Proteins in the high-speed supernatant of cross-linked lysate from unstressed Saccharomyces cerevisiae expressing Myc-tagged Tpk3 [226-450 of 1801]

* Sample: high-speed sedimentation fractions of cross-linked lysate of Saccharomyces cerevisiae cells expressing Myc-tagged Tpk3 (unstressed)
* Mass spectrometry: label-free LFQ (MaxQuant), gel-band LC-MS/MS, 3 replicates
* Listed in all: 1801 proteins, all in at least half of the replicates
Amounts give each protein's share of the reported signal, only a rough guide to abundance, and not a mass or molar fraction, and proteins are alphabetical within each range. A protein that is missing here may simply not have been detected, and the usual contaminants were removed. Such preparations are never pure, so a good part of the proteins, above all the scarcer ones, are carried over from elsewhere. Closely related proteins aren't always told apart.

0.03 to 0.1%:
gene,accession,protein_name,usual_location
AAC1,P04710,"ADP,ATP carrier protein 1",mitochondrion
AAT2,P23542,"Aspartate aminotransferase, cytoplasmic",cytoplasm and peroxisome
ABD1,P32783,mRNA cap guanine-N(7) methyltransferase,nucleus
ABP1,P15891,Actin-binding protein,cytoplasm and cytoskeleton
ADE13,Q05911,Adenylosuccinate lyase,
ADE57,P07244,"Bifunctional purine biosynthetic protein ADE5,7",cytoplasm
ADH6,Q04894,NADP-dependent alcohol dehydrogenase 6,cytoplasm and nucleus
AIP1,P46680,Actin-interacting protein 1,cytoplasm and cytoskeleton
APA1,P16550,Protein APA1,cytoplasm and nucleus
APE2,P32454,"Aminopeptidase 2, mitochondrial",periplasm and cytoplasm
APE3,P37302,Aminopeptidase Y,vacuole
ARB1,P40024,ABC transporter ATP-binding protein ARB1,cytoplasm and nucleus
ARC35,P53731,Actin-related protein 2/3 complex subunit 2,cytoplasm and cytoskeleton
ARG3,P05150,Ornithine carbamoyltransferase,cytoplasm
ARG4,P04076,Argininosuccinate lyase,
"ARG5,6",Q01217,"Protein ARG5,6, mitochondrial",mitochondrion
ARO1,P08566,Pentafunctional AROM polypeptide,cytoplasm
ARO2,P28777,Chorismate synthase ARO2,
ARO4,P32449,"Phospho-2-dehydro-3-deoxyheptonate aldolase, tyrosine-inhibited",
ARO7,P32178,Chorismate mutase,cytoplasm
ARX1,Q03862,Probable metalloprotease ARX1,cytoplasm and nucleus
ASN1,P49089,Asparagine synthetase [glutamine-hydrolyzing] 1,
BFR1,P38934,Nuclear segregation protein BFR1,
BMH2,P34730,Protein BMH2,cytoplasm and nucleus
CAM1,P29547,Elongation factor 1-gamma 1,cytoplasm and nucleus
CBR1,P38626,NADH-cytochrome b5 reductase 1,mitochondrion
CCT2,P39076,T-complex protein 1 subunit beta,cytoplasm
CCT4,P39078,T-complex protein 1 subunit delta,cytoplasm
CCT5,P40413,T-complex protein 1 subunit epsilon,cytoplasm
CCT6,P39079,T-complex protein 1 subunit zeta,cytoplasm
CCT8,P47079,T-complex protein 1 subunit theta,cytoplasm
CDC33,P07260,Eukaryotic translation initiation factor 4E,cytoplasm and nucleus
CDC48,P25694,Cell division control protein 48,microsome and endoplasmic reticulum
CHC1,P22137,Clathrin heavy chain,cytoplasmic vesicle membrane and membrane
CIT1,P00890,"Citrate synthase, mitochondrial",mitochondrion
CLU1,Q03690,Clustered mitochondria protein 1,cytoplasm
COF1,Q03048,Cofilin,cytoplasm and cytoskeleton
COP1,P53622,Coatomer subunit alpha,cytoplasm and Golgi
COR1,P07256,"Cytochrome b-c1 complex subunit 1, mitochondrial",mitochondrion
CPA1,P07258,Carbamoyl phosphate synthase arginine-specific small chain,cytoplasm
CPR6,P53691,Peptidyl-prolyl cis-trans isomerase CPR6,cytoplasm
DBP2,P24783,ATP-dependent RNA helicase DBP2,cytoplasm and nucleus
DCP2,P53550,m7GpppN-mRNA hydrolase,cytoplasm and p-body
DLD3,P39976,D-2-hydroxyglutarate--pyruvate transhydrogenase DLD3,cytoplasm
DOT5,P40553,Peroxiredoxin DOT5,nucleus and chromosome
DPM1,P14020,Dolichol-phosphate mannosyltransferase,endoplasmic reticulum
DUG1,P43616,Cys-Gly metallodipeptidase DUG1,cytoplasm and mitochondrion
DYS1,P38791,Deoxyhypusine synthase,
EMP47,P43555,Protein EMP47,Golgi and endoplasmic reticulum
EPS1,P40557,ER-retained PMA1-suppressing protein 1,endoplasmic reticulum
ERG11,P10614,Lanosterol 14-alpha demethylase CYP51,endoplasmic reticulum
FAA4,P47912,Long-chain-fatty-acid--CoA ligase 4,lipid droplet
FPR1,P20081,FK506-binding protein 1,cytoplasm and mitochondrion
FPR3,P38911,Peptidyl-prolyl cis-trans isomerase,nucleus and nucleolus
FRS1,P15624,Phenylalanine--tRNA ligase beta subunit,cytoplasm
FRS2,P15625,Phenylalanine--tRNA ligase alpha subunit,cytoplasm
FUN12,P39730,Eukaryotic translation initiation factor 5B,cytoplasm
GAS1,P22146,"1,3-beta-glucanosyltransferase GAS1",cell membrane and secreted
GFA1,P14742,Glutamine--fructose-6-phosphate aminotransferase [isomerizing],
GLK1,P17709,Glucokinase-1,
GLN4,P13188,Glutamine--tRNA ligase,
GLY1,P37303,Low specificity L-threonine aldolase,
HAS1,Q03532,ATP-dependent RNA helicase HAS1,nucleus and nucleolus
HEF3,P53978,Elongation factor 3B,cytoplasm
HEH2,Q03281,Inner nuclear membrane protein HEH2,nucleus
HEM12,P32347,Uroporphyrinogen decarboxylase,nucleus and cytoplasm
HIS1,P00498,ATP phosphoribosyltransferase,cytoplasm
HIS4,P00815,Histidine biosynthesis trifunctional protein,
HOM3,P10869,Aspartokinase,
HSP104,P31539,Heat shock protein 104,cytoplasm and nucleus
HSP82,P02829,ATP-dependent molecular chaperone HSP82,cytoplasm
HTS1,P07263,"Histidine--tRNA ligase, mitochondrial",cytoplasm and mitochondrion
HXK1,P04806,Hexokinase-1,
IDH1,P28834,"Isocitrate dehydrogenase [NAD] subunit 1, mitochondrial",mitochondrion
IDH2,P28241,"Isocitrate dehydrogenase [NAD] subunit 2, mitochondrial",mitochondrion
IDI1,P15496,Isopentenyl-diphosphate delta-isomerase,cytoplasm
ILV1,P00927,"Threonine dehydratase, mitochondrial",mitochondrion
ILV2,P07342,"Acetolactate synthase catalytic subunit, mitochondrial",mitochondrion
ILV3,P39522,"Dihydroxy-acid dehydratase, mitochondrial",mitochondrion
ILV6,P25605,"Acetolactate synthase small subunit, mitochondrial",mitochondrion
ISW2,Q08773,ISWI chromatin-remodeling complex ATPase ISW2,nucleus
KEL3,Q08979,Kelch repeat-containing protein 3,
KES1,P35844,Oxysterol-binding protein homolog 4,cytoplasm and Golgi
KGD1,P20967,"2-oxoglutarate dehydrogenase, mitochondrial",mitochondrion
LAT1,P12695,"Dihydrolipoyllysine-residue acetyltransferase component of pyruvate dehydrogenase complex, mitochondrial",mitochondrion
LIA1,P47120,Deoxyhypusine hydroxylase,cytoplasm and nucleus
LPD1,P09624,"Dihydrolipoyl dehydrogenase, mitochondrial",mitochondrion
LYS21,Q12122,"Homocitrate synthase, mitochondrial",mitochondrion
MAE1,P36013,"NAD-dependent malic enzyme, mitochondrial",mitochondrion
MES1,P00958,"Methionine--tRNA ligase, cytoplasmic",cytoplasm
MIA40,P36046,Mitochondrial intermembrane space import and assembly protein 40,mitochondrion
MIR1,P23641,Mitochondrial phosphate carrier protein,mitochondrion
MIS1,P09440,"C-1-tetrahydrofolate synthase, mitochondrial",mitochondrion
MRH1,Q12117,Protein MRH1,cell membrane and mitochondrion
MRPS17,Q03246,Small ribosomal subunit protein uS17m,mitochondrion
MSH2,P25847,DNA mismatch repair protein MSH2,nucleus
MVD1,P32377,Diphosphomevalonate decarboxylase,
NCR1,Q12200,NPC intracellular sterol transporter 1-related protein 1,vacuole
NDE1,P40215,"External NADH-ubiquinone oxidoreductase 1, mitochondrial",mitochondrion
NEW1,Q08972,[NU+] prion formation protein 1,cytoplasm and nucleus
NIP7,Q08962,60S ribosome subunit biogenesis protein NIP7,cytoplasm and nucleus
NOP2,P40991,25S rRNA (cytosine(2870)-C(5))-methyltransferase,nucleus and nucleolus
NOP53,Q12080,Ribosome biogenesis protein NOP53,nucleus and nucleolus
NPL3,Q01560,Serine/arginine (SR)-type shuttling mRNA binding protein NPL3,cytoplasm and nucleus
OYE2,Q03558,NADPH dehydrogenase 2,cytoplasm and nucleus
PAA1,Q12447,Polyamine N-acetyltransferase 1,cytoplasm
PDA1,P16387,"Pyruvate dehydrogenase E1 component subunit alpha, mitochondrial",mitochondrion
PDB1,P32473,"Pyruvate dehydrogenase E1 component subunit beta, mitochondrial",mitochondrion
PDI1,P17967,Protein disulfide-isomerase,endoplasmic reticulum
PDX3,P38075,Pyridoxamine 5'-phosphate oxidase,mitochondrion
PIL1,P53252,Sphingolipid long chain base-responsive protein PIL1,lipid droplet
PMI40,P29952,Mannose-6-phosphate isomerase,cytoplasm
PMT2,P31382,Dolichyl-phosphate-mannose--protein mannosyltransferase 2,endoplasmic reticulum
PNC1,P53184,Nicotinamidase,cytoplasm and nucleus
PRM15,Q03262,Phosphoribomutase,cytoplasm and nucleus
PRO2,P54885,Gamma-glutamyl phosphate reductase,
PRP28,P23394,Pre-mRNA-splicing ATP-dependent RNA helicase PRP28,cytoplasm and nucleus
PRT1,P06103,Eukaryotic translation initiation factor 3 subunit B,cytoplasm
PYC2,P32327,Pyruvate carboxylase 2,cytoplasm
QCR2,P07257,"Cytochrome b-c1 complex subunit 2, mitochondrial",mitochondrion
QCR8,P08525,"Cytochrome b-c1 complex subunit 8, mitochondrial",mitochondrion
RBG1,P39729,Ribosome-interacting GTPase 1,cytoplasm
RLI1,Q03195,Translation initiation factor RLI1,cytoplasm and nucleus
RNA1,P11745,Ran GTPase-activating protein 1,cytoplasm
RNR1,P21524,Ribonucleoside-diphosphate reductase large chain 1,cytoplasm
RNR2,P09938,Ribonucleoside-diphosphate reductase small chain 1,nucleus
RNR4,P49723,Ribonucleoside-diphosphate reductase small chain 2,nucleus
RPB2,P08518,DNA-directed RNA polymerase II subunit RPB2,nucleus
RPL21B,Q12672,Large ribosomal subunit protein eL21B,cytoplasm
RPL22A,P05749,Large ribosomal subunit protein eL22A,cytoplasm
RPL24A,P04449,Large ribosomal subunit protein eL24A,cytoplasm
RPL26A,P05743,Large ribosomal subunit protein uL24A,cytoplasm
RPL33B,P41056,Large ribosomal subunit protein eL33B,cytoplasm
RPL37A,P49166,Large ribosomal subunit protein eL37A,cytoplasm
RPL8A,P17076,Large ribosomal subunit protein eL8A,cytoplasm
RPN1,P38764,26S proteasome regulatory subunit RPN1,
RPN2,P32565,26S proteasome regulatory subunit RPN2,
RPN3,P40016,26S proteasome regulatory subunit RPN3,
RPS29A,P41057,Small ribosomal subunit protein uS14A,cytoplasm
RPS29B,P41058,Small ribosomal subunit protein uS14B,cytoplasm
RPS30B/RPS30A,P0CX34,Small ribosomal subunit protein eS30B,cytoplasm
RPT6,Q01939,26S proteasome regulatory subunit 8 homolog,cytoplasm and nucleus
RVB2,Q12464,RuvB-like protein 2,nucleus and nucleoplasm
SAC6,P32599,Fimbrin,
SAR1,P20606,Small COPII coat GTPase SAR1,cytoplasmic vesicle and copii-coated vesicle membrane
SCP160,P06105,Protein SCP160,endoplasmic reticulum and nucleus
SEC14,P24280,SEC14 cytosolic factor,Golgi and cytoplasm
SEC16,P48415,COPII coat assembly protein SEC16,endoplasmic reticulum
SEC21,P32074,Coatomer subunit gamma,cytoplasm and Golgi
SEC23,P15303,Protein transport protein SEC23,cytoplasmic vesicle and copii-coated vesicle membrane
SEC24,P40482,Protein transport protein SEC24,cytoplasm and cytoplasmic vesicle
SEC26,P41810,Coatomer subunit beta,cytoplasm and Golgi
SEC27,P41811,Coatomer subunit beta',cytoplasm and Golgi
SEC31,P38968,Protein transport protein SEC31,cytoplasmic vesicle and copii-coated vesicle membrane
SHM1,P37292,"Serine hydroxymethyltransferase, mitochondrial",mitochondrion
SMF3,Q12078,Iron transporter SMF3,vacuole and endoplasmic reticulum
SOD1,P00445,Superoxide dismutase [Cu-Zn],cytoplasm and mitochondrion
SPE3,Q12074,Spermidine synthase SPE3,
SPT16,P32558,FACT complex subunit SPT16,nucleus and chromosome
SSB2,P40150,Ribosome-associated molecular chaperone SSB2,cytoplasm
SSD1,P24276,Protein SSD1,
STI1,P15705,Heat shock protein STI1,cytoplasm
SUI3,P09064,Eukaryotic translation initiation factor 2 subunit beta,cytoplasm and cytosol
SUP35,P05453,Eukaryotic peptide chain release factor GTP-binding subunit,cytoplasm
SUP45,P12385,Eukaryotic peptide chain release factor subunit 1,cytoplasm
TDH1,P00360,Glyceraldehyde-3-phosphate dehydrogenase 1,cytoplasm
THR1,P17423,Homoserine kinase,
THR4,P16120,Threonine synthase,
TIF3,P34167,Eukaryotic translation initiation factor 4B,
TIF34,P40217,Eukaryotic translation initiation factor 3 subunit I,cytoplasm
TIF35,Q04067,Eukaryotic translation initiation factor 3 subunit G,cytoplasm
TIF4631,P39935,Eukaryotic initiation factor 4F subunit p150,cytoplasm and p-body
TIF5,P38431,Eukaryotic translation initiation factor 5,
TPS1,Q00764,"Alpha,alpha-trehalose-phosphate synthase [UDP-forming] 56 kDa subunit",cytoplasm
TPS2,P31688,Trehalose-phosphatase,cytoplasm
TRP2,P00899,Anthranilate synthase component 1,
TRP3,P00937,Multifunctional tryptophan biosynthesis protein,
TRP5,P00931,Tryptophan synthase,
TRR1,P29509,Thioredoxin reductase 1,cytoplasm and mitochondrion
TUB1,P09733,Tubulin alpha-1 chain,cytoplasm and cytoskeleton
TUB2,P02557,Tubulin beta chain,cytoplasm and cytoskeleton
TUF1,P02992,"Elongation factor Tu, mitochondrial",mitochondrion
TYS1,P36421,"Tyrosine--tRNA ligase, cytoplasmic",cytoplasm and nucleus
UBA1,P22515,Ubiquitin-activating enzyme E1 1,cytoplasm and nucleus
URA3,P03962,Orotidine 5'-phosphate decarboxylase,
URA5,P13298,Orotate phosphoribosyltransferase 1,
URA7,P28274,CTP synthase 1,
VMA13,P41807,V-type proton ATPase subunit H,vacuole
VMA5,P31412,V-type proton ATPase subunit C,vacuole
VPS1,P21576,Vacuolar protein sorting-associated protein 1,cytoplasm and cytoskeleton
WRS1,Q12109,"Tryptophan--tRNA ligase, cytoplasmic",cytoplasm
WTM1,Q12363,Transcriptional modulator WTM1,cytoplasm and nucleus
YDL124W,Q07551,NADPH-dependent alpha-keto amide reductase,cytoplasm and nucleus
YDR341C,Q05506,"Arginine--tRNA ligase, cytoplasmic",cytoplasm and cytosol
YGR054W,P53235,Eukaryotic translation initiation factor 2A,
YMR226C,Q05016,NADP-dependent 3-hydroxy acid dehydrogenase,cytoplasm and nucleus
YNL134C,P53912,Uncharacterized protein YNL134C,
YOP1,Q12402,Protein YOP1,endoplasmic reticulum and Golgi
YPT1,P01123,GTP-binding protein YPT1,endoplasmic reticulum and Golgi
YRB1,P41920,Ran-specific GTPase-activating protein 1,cytoplasm and nucleus
ZWF1,P11412,Glucose-6-phosphate 1-dehydrogenase,

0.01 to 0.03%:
gene_name,accession,description,usual_location
AHA1,Q12449,Hsp90 co-chaperone AHA1,cytoplasm
CCT7,P42943,T-complex protein 1 subunit eta,cytoplasm
DAP2,P18962,Dipeptidyl aminopeptidase B,vacuole
ERG9,P29704,Squalene synthase ERG9,endoplasmic reticulum and microsome
GCN1,P33892,eIF-2-alpha kinase activator GCN1,cytoplasm
HRI1,Q05905,Protein HRI1,cytoplasm and nucleus
HXT3,P32466,Low-affinity glucose transporter HXT3,membrane
LYS4,P49367,"Homoaconitase, mitochondrial",mitochondrion
MBF1,O14467,Multiprotein-bridging factor 1,cytoplasm and nucleus
NCL1,P38205,Multisite-specific tRNA:(cytosine-C(5))-methyltransferase,nucleus and nucleolus
NOP1,P15646,rRNA 2'-O-methyltransferase fibrillarin,nucleus and nucleolus
NOP7,P53261,Pescadillo homolog,nucleus and nucleolus
OLE1,P21147,Acyl-CoA desaturase 1,endoplasmic reticulum
PMT1,P33775,Dolichyl-phosphate-mannose--protein mannosyltransferase 1,endoplasmic reticulum
PRS3,P38689,Ribose-phosphate pyrophosphokinase 3,cytoplasm
RPA135,P22138,DNA-directed RNA polymerase I subunit RPA135,nucleus and nucleolus
SDH1,Q00711,"Succinate dehydrogenase [ubiquinone] flavoprotein subunit, mitochondrial",mitochondrion
SEC61,P32915,Protein transport protein SEC61,endoplasmic reticulum
SPT5,P27692,Transcription elongation factor SPT5,nucleus and mitochondrion
SSH1,P38353,Sec sixty-one protein homolog,endoplasmic reticulum
SUI2,P20459,Eukaryotic translation initiation factor 2 subunit alpha,cytoplasm and cytosol
TCP1,P12612,T-complex protein 1 subunit alpha,cytoplasm
TOM70,P07213,Mitochondrial import receptor subunit TOM70,mitochondrion
YRA1,Q12159,RNA annealing protein YRA1,nucleus